# HIP1 (Huntingtin-interacting protein 1), Macaca mulatta [A0A1D5QH84]

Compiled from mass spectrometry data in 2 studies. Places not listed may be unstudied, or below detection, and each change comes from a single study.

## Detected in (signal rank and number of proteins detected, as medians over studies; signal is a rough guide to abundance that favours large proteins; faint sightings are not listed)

• aortic arch: rank 1300 of 4800 (1 study)
• liver: rank 1400 of 4900 (1 study)
• femoral artery: rank 1400 of 3500 (1 study)
• seminal plasma: rank 1100 of 1600 (1 study)
• carotid artery: rank 1800 of 4500 (1 study)
• femoral vein: rank 1500 of 3300 (1 study)
• lung: rank 2300 of 6200 (1 study)
• thyroid gland: rank 2200 of 5000 (1 study)
• kidney: rank 2700 of 5900 (1 study)
• hypothalamus: rank 3100 of 6100 (1 study)
• superior temporal gyrus: rank 3100 of 6000 (1 study)
• frontal pole: rank 3200 of 6000 (1 study)
• hippocampus: rank 3400 of 5800 (1 study)
• uterus: rank 3300 of 4800 (1 study)
• ileocecum: rank 3500 of 5300 (1 study)
• adrenal gland: rank 5000 of 7100 (1 study)